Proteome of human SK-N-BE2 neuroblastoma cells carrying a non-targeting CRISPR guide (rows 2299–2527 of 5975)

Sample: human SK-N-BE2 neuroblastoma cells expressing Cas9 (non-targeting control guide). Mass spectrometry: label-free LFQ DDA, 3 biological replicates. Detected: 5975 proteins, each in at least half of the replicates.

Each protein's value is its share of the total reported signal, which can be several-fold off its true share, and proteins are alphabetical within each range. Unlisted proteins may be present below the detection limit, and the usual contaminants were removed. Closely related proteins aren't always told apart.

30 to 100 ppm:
- AAMDC – Mth938 domain-containing protein [Q9H7C9]
- ABI2 – Abl interactor 2 [Q9NYB9]
- ACOT9 – Acyl-coenzyme A thioesterase 9, mitochondrial [Q9Y305]
- AKAP1 – A-kinase anchor protein 1, mitochondrial [Q92667]
- AKAP8L – A-kinase anchor protein 8-like [Q9ULX6]
- AKR7A2 – Aflatoxin B1 aldehyde reductase member 2 [O43488]
- ALDH3A2 – Aldehyde dehydrogenase family 3 member A2 [P51648]
- ANKFY1 – Rabankyrin-5 [Q9P2R3]
- AP3M1 – AP-3 complex subunit mu-1 [Q9Y2T2]
- APIP – Methylthioribulose-1-phosphate dehydratase [Q96GX9]
- ARF4 – ADP-ribosylation factor 4 [P18085]
- ARFIP1 – Arfaptin-1 [P53367]
- ARGLU1 – Arginine and glutamate-rich protein 1 [Q9NWB6]
- ASF1A – Histone chaperone ASF1A [Q9Y294]
- ATP2B1 – Plasma membrane calcium-transporting ATPase 1 [P20020]
- ATP5MJ – ATP synthase F(0) complex subunit j, mitochondrial [P56378]
- ATP5PF – ATP synthase peripheral stalk subunit F6, mitochondrial [P18859]
- ATP6V0D1 – V-type proton ATPase subunit d 1 [P61421]
- ATP6V1G1 – V-type proton ATPase subunit G 1 [O75348]
- BACC1 – BPTF-associated chromatin complex component 1 [Q8IXM2]
- BCL2L13 – Bcl-2-like protein 13 [Q9BXK5]
- BDH2 – Dehydrogenase/reductase SDR family member 6 [Q9BUT1]
- BRD1 – Bromodomain-containing protein 1 [O95696]
- BRD2 – Bromodomain-containing protein 2 [P25440]
- C8orf33 – UPF0488 protein C8orf33 [Q9H7E9]
- CACNA2D1 – Voltage-dependent calcium channel subunit alpha-2/delta-1 [P54289]
- CBX8 – Chromobox protein homolog 8 [Q9HC52]
- CCDC88A – Girdin [Q3V6T2]
- CCNT1 – Cyclin-T1 [O60563]
- CDC34 – Ubiquitin-conjugating enzyme E2 R1 [P49427]
- CDK2 – Cyclin-dependent kinase 2 [P24941]
- CDK4 – Cyclin-dependent kinase 4 [P11802]
- CGGBP1 – CGG triplet repeat-binding protein 1 [Q9UFW8]
- CHAF1A – Chromatin assembly factor 1 subunit A [Q13111]
- CHMP5 – Charged multivesicular body protein 5 [Q9NZZ3]
- CLNS1A – Methylosome subunit pICln [P54105]
- CLPB – Mitochondrial disaggregase [Q9H078]
- CLPTM1 – Putative lipid scramblase CLPTM1 [O96005]
- CNOT9 – CCR4-NOT transcription complex subunit 9 [Q92600]
- COIL – Coilin [P38432]
- COMMD9 – COMM domain-containing protein 9 [Q9P000]
- COX6A1 – Cytochrome c oxidase subunit 6A1, mitochondrial [P12074]
- CPNE8 – Copine-8 [Q86YQ8]
- CPOX – Oxygen-dependent coproporphyrinogen-III oxidase, mitochondrial [P36551]
- CRACD – Capping protein-inhibiting regulator of actin dynamics [Q6ZU35]
- CRK – Adapter molecule crk [P46108]
- CSK – Tyrosine-protein kinase CSK [P41240]
- CTSA – Lysosomal protective protein [P10619]
- CWC22 – Pre-mRNA-splicing factor CWC22 homolog [Q9HCG8]
- CYP51A1 – Lanosterol 14-alpha demethylase [Q16850]
- DDX31 – ATP-dependent DNA helicase DDX31 [Q9H8H2]
- DDX49 – Probable ATP-dependent RNA helicase DDX49 [Q9Y6V7]
- DNAJC3 – DnaJ homolog subfamily C member 3 [Q13217]
- EDC3 – Enhancer of mRNA-decapping protein 3 [Q96F86]
- EHMT2 – Histone-lysine N-methyltransferase EHMT2 [Q96KQ7]
- EIF2B5 – Translation initiation factor eIF2B subunit epsilon [Q13144]
- EIF4EBP1 – Eukaryotic translation initiation factor 4E-binding protein 1 [Q13541]
- EMILIN1 – EMILIN-1 [Q9Y6C2]
- EP300 – Histone acetyltransferase p300 [Q09472]
- ERAL1 – GTPase Era, mitochondrial [O75616]
- ERLIN1 – Erlin-1 [O75477]
- EXOSC1 – Exosome complex component CSL4 [Q9Y3B2]
- EXOSC4 – Exosome complex component RRP41 [Q9NPD3]
- FAM50A – Protein FAM50A [Q14320]
- FARP1 – FERM, ARHGEF and pleckstrin domain-containing protein 1 [Q9Y4F1]
- FKBP15 – FK506-binding protein 15 [Q5T1M5]
- FRAS1 – Extracellular matrix organizing protein FRAS1 [Q86XX4]
- GADD45GIP1 – Large ribosomal subunit protein mL64 [Q8TAE8]
- GCLM – Glutamate--cysteine ligase regulatory subunit [P48507]
- GIPC1 – PDZ domain-containing protein GIPC1 [O14908]
- GNG12 – Guanine nucleotide-binding protein G(I)/G(S)/G(O) subunit gamma-12 [Q9UBI6]
- GRN – Progranulin [P28799]
- GSTK1 – Glutathione S-transferase kappa 1 [Q9Y2Q3]
- HAGH – Hydroxyacylglutathione hydrolase, mitochondrial [Q16775]
- HINT2 – Adenosine 5'-monophosphoramidase HINT2 [Q9BX68]
- HMBS – Porphobilinogen deaminase [P08397]
- HMGN2 – Non-histone chromosomal protein HMG-17 [P05204]
- HSBP1 – Heat shock factor-binding protein 1 [O75506]
- HSPA13 – Heat shock 70 kDa protein 13 [P48723]
- HSPA4L – Heat shock 70 kDa protein 4L [O95757]
- IDI1 – Isopentenyl-diphosphate Delta-isomerase 1 [Q13907]
- IGF1R – Insulin-like growth factor 1 receptor [P08069]
- IL13RA2 – Interleukin-13 receptor subunit alpha-2 [Q14627]
- INTS7 – Integrator complex subunit 7 [Q9NVH2]
- IRF2BP1 – Interferon regulatory factor 2-binding protein 1 [Q8IU81]
- IRF2BPL – Probable E3 ubiquitin-protein ligase IRF2BPL [Q9H1B7]
- ISOC2 – Isochorismatase domain-containing protein 2 [Q96AB3]
- KGD4 – Alpha-ketoglutarate dehydrogenase component 4 [P82909]
- KIF14 – Kinesin-like protein KIF14 [Q15058]
- KIF1A – Kinesin-like protein KIF1A [Q12756]
- KIFBP – KIF-binding protein [Q96EK5]
- KNTC1 – Kinetochore-associated protein 1 [P50748]
- KPNA1 – Importin subunit alpha-5 [P52294]
- KRI1 – Protein KRI1 homolog [Q8N9T8]
- LDB1 – LIM domain-binding protein 1 [Q86U70]
- LDHA – L-lactate dehydrogenase A chain [P00338]
- LEMD2 – LEM domain-containing protein 2 [Q8NC56]
- LIG1 – DNA ligase 1 [P18858]
- LPCAT2 – Lysophosphatidylcholine acyltransferase 2 [Q7L5N7]
- LRBA – Lipopolysaccharide-responsive and beige-like anchor protein [P50851]
- LTV1 – Protein LTV1 homolog [Q96GA3]
- LYN – Tyrosine-protein kinase Lyn [P07948]
- LYPLAL1 – Lysophospholipase-like protein 1 [Q5VWZ2]
- MAN1A1 – Mannosyl-oligosaccharide 1,2-alpha-mannosidase IA [P33908]
- MAP1S – Microtubule-associated protein 1S [Q66K74]
- MAP7D1 – MAP7 domain-containing protein 1 [Q3KQU3]
- MAVS – Mitochondrial antiviral-signaling protein [Q7Z434]
- MED17 – Mediator of RNA polymerase II transcription subunit 17 [Q9NVC6]
- MEMO1 – Protein MEMO1 [Q9Y316]
- METTL3 – N(6)-adenosine-methyltransferase catalytic subunit METTL3 [Q86U44]
- MGME1 – Mitochondrial genome maintenance exonuclease 1 [Q9BQP7]
- MIPEP – Mitochondrial intermediate peptidase [Q99797]
- MMS19 – MMS19 nucleotide excision repair protein homolog [Q96T76]
- MMTAG2 – Multiple myeloma tumor-associated protein 2 [Q9BU76]
- MPC2 – Mitochondrial pyruvate carrier 2 [O95563]
- MPRIP – Myosin phosphatase Rho-interacting protein [Q6WCQ1]
- MRPL22 – Large ribosomal subunit protein uL22m [Q9NWU5]
- MRPL23 – Large ribosomal subunit protein uL23m [Q16540]
- MRPL27 – Large ribosomal subunit protein bL27m [Q9P0M9]
- MRPL41 – Large ribosomal subunit protein mL41 [Q8IXM3]
- MRPL50 – Large ribosomal subunit protein mL50 [Q8N5N7]
- MRPL53 – Large ribosomal subunit protein mL53 [Q96EL3]
- MRPL58 – Large ribosomal subunit protein mL62 [Q14197]
- MRPS2 – Small ribosomal subunit protein uS2m [Q9Y399]
- MRPS25 – Small ribosomal subunit protein mS25 [P82663]
- MRPS30 – Large ribosomal subunit protein mL65 [Q9NP92]
- MRPS5 – Small ribosomal subunit protein uS5m [P82675]
- MTCL2 – Microtubule cross-linking factor 2 [O94964]
- MYCBP – c-Myc-binding protein [Q99417]
- NAGK – N-acetyl-D-glucosamine kinase [Q9UJ70]
- NCBP3 – Nuclear cap-binding protein subunit 3 [Q53F19]
- NCOR1 – Nuclear receptor corepressor 1 [O75376]
- NDC1 – Nucleoporin NDC1 [Q9BTX1]
- NDUFA2 – NADH dehydrogenase [ubiquinone] 1 alpha subcomplex subunit 2 [O43678]
- NDUFB5 – NADH dehydrogenase [ubiquinone] 1 beta subcomplex subunit 5, mitochondrial [O43674]
- NDUFC2/NDUFC2-KCTD14 – NADH dehydrogenase [ubiquinone] 1 subunit C2 [O95298]
- NDUFS4 – NADH dehydrogenase [ubiquinone] iron-sulfur protein 4, mitochondrial [O43181]
- NELFB – Negative elongation factor B [Q8WX92]
- NFXL1 – NF-X1-type zinc finger protein NFXL1 [Q6ZNB6]
- NOL7 – U3 small nucleolar RNA-associated protein NOL7 [Q9UMY1]
- NOP53 – Ribosome biogenesis protein NOP53 [Q9NZM5]
- NTMT1 – N-terminal Xaa-Pro-Lys N-methyltransferase 1 [Q9BV86]
- NUDT1 – Oxidized purine nucleoside triphosphate hydrolase [P36639]
- NUP43 – Nucleoporin Nup43 [Q8NFH3]
- OCIAD2 – OCIA domain-containing protein 2 [Q56VL3]
- ODR4 – Protein odr-4 homolog [Q5SWX8]
- OXA1L – Mitochondrial inner membrane protein OXA1L [Q15070]
- PACSIN2 – Protein kinase C and casein kinase substrate in neurons protein 2 [Q9UNF0]
- PAK1IP1 – p21-activated protein kinase-interacting protein 1 [Q9NWT1]
- PARVA – Alpha-parvin [Q9NVD7]
- PAXBP1 – PAX3- and PAX7-binding protein 1 [Q9Y5B6]
- PCK2 – Phosphoenolpyruvate carboxykinase [GTP], mitochondrial [Q16822]
- PCYOX1 – Prenylcysteine oxidase 1 [Q9UHG3]
- PDIA5 – Protein disulfide-isomerase A5 [Q14554]
- PDXDC1 – Pyridoxal-dependent decarboxylase domain-containing protein 1 [Q6P996]
- PDXP – Chronophin [Q96GD0]
- PELO – Protein pelota homolog [Q9BRX2]
- PEX19 – Peroxisomal biogenesis factor 19 [P40855]
- PFDN4 – Prefoldin subunit 4 [Q9NQP4]
- PFKL – ATP-dependent 6-phosphofructokinase, liver type [P17858]
- PGP – Glycerol-3-phosphate phosphatase [A6NDG6]
- PHAX – Phosphorylated adapter RNA export protein [Q9H814]
- PHC2 – Polyhomeotic-like protein 2 [Q8IXK0]
- POLR2G – DNA-directed RNA polymerase II subunit RPB7 [P62487]
- POLRMT – DNA-directed RNA polymerase, mitochondrial [O00411]
- POM121 – Nuclear envelope pore membrane protein POM 121 [Q96HA1]
- PPM1F – Protein phosphatase 1F [P49593]
- PREB – Guanine nucleotide-exchange factor SEC12 [Q9HCU5]
- PREPL – Prolyl endopeptidase-like [Q4J6C6]
- PRIM2 – DNA primase large subunit [P49643]
- PRMT3 – Protein arginine N-methyltransferase 3 [O60678]
- PSMD10 – 26S proteasome non-ATPase regulatory subunit 10 [O75832]
- PSME4 – Proteasome activator complex subunit 4 [Q14997]
- PSPH – Phosphoserine phosphatase [P78330]
- QNG1 – Queuosine 5'-phosphate N-glycosylase/hydrolase [Q5T6V5]
- RAD23A – UV excision repair protein RAD23 homolog A [P54725]
- RALA – Ras-related protein Ral-A [P11233]
- RBBP5 – Retinoblastoma-binding protein 5 [Q15291]
- RMDN1 – Regulator of microtubule dynamics protein 1 [Q96DB5]
- RMDN3 – Regulator of microtubule dynamics protein 3 [Q96TC7]
- RNF214 – RING finger protein 214 [Q8ND24]
- RPP30 – Ribonuclease P protein subunit p30 [P78346]
- RSU1 – Ras suppressor protein 1 [Q15404]
- RTL1 – Retrotransposon-like protein 1 [A6NKG5]
- SAMD1 – Sterile alpha motif domain-containing protein 1 [Q6SPF0]
- SAP30BP – SAP30-binding protein [Q9UHR5]
- SCD – Stearoyl-CoA desaturase [O00767]
- SCLY – Selenocysteine lyase [Q96I15]
- SDE2 – Splicing regulator SDE2 [Q6IQ49]
- SEC62 – Translocation protein SEC62 [Q99442]
- SENP3 – Sentrin-specific protease 3 [Q9H4L4]
- SEPTIN3 – Neuronal-specific septin-3 [Q9UH03]
- SETD1A – Histone-lysine N-methyltransferase SETD1A [O15047]
- SFSWAP – Splicing factor, suppressor of white-apricot homolog [Q12872]
- SH3BGRL3 – SH3 domain-binding glutamic acid-rich-like protein 3 [Q9H299]
- SIN3A – Paired amphipathic helix protein Sin3a [Q96ST3]
- SLC25A22 – Mitochondrial glutamate carrier 1 [Q9H936]
- SMPD4 – Sphingomyelin phosphodiesterase 4 [Q9NXE4]
- SPCS3 – Signal peptidase complex subunit 3 [P61009]
- SPIN1 – Spindlin-1 [Q9Y657]
- SUZ12 – Polycomb protein SUZ12 [Q15022]
- TANC2 – Protein TANC2 [Q9HCD6]
- TBC1D15 – TBC1 domain family member 15 [Q8TC07]
- TCF12 – Transcription factor 12 [Q99081]
- THOC5 – THO complex subunit 5 [Q13769]
- THYN1 – Thymocyte nuclear protein 1 [Q9P016]
- TMEM109 – Voltage-gated monoatomic cation channel TMEM109 [Q9BVC6]
- TSPO – Translocator protein [P30536]
- TTN – Titin [Q8WZ42]
- UBE4B – Ubiquitin conjugation factor E4 B [O95155]
- UBXN4 – UBX domain-containing protein 4 [Q92575]
- USP36 – Ubiquitin carboxyl-terminal hydrolase 36 [Q9P275]
- VAMP3 – Vesicle-associated membrane protein 3 [Q15836]
- VPS4B – Vacuolar protein sorting-associated protein 4B [O75351]
- WASL – Actin nucleation-promoting factor WASL [O00401]
- WDR70 – WD repeat-containing protein 70 [Q9NW82]
- WDR74 – WD repeat-containing protein 74 [Q6RFH5]
- WNK1 – Serine/threonine-protein kinase WNK1 [Q9H4A3]
- WRNIP1 – ATPase WRNIP1 [Q96S55]
- YKT6 – Synaptobrevin homolog YKT6 [O15498]
- YY1 – Transcriptional repressor protein YY1 [P25490]
- ZC3H13 – Zinc finger CCCH domain-containing protein 13 [Q5T200]
- ZC3HC1 – Zinc finger C3HC-type protein 1 [Q86WB0]
- ZCCHC3 – Zinc finger CCHC domain-containing protein 3 [Q9NUD5]
- ZEB2 – Zinc finger E-box-binding homeobox 2 [O60315]
- ZNF280C – Zinc finger protein 280C [Q8ND82]
- ZNF462 – Zinc finger protein 462 [Q96JM2]
- ZNF598 – E3 ubiquitin-protein ligase ZNF598 [Q86UK7]
- ZNF830 – Zinc finger protein 830 [Q96NB3]